# SYN2 (Uncharacterized protein), Cavia porcellus

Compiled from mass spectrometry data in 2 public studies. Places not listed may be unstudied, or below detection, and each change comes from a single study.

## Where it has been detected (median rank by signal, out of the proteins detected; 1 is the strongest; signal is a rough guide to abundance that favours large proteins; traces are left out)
  retina [#1300 of 6600 (1 study)]
  choroid [#2100 of 6700 (1 study)]

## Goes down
  aortic constriction plus isoproterenol heart failure vs sham control [left ventricle free wall of guinea pig hearts]: 1.7x (n=4)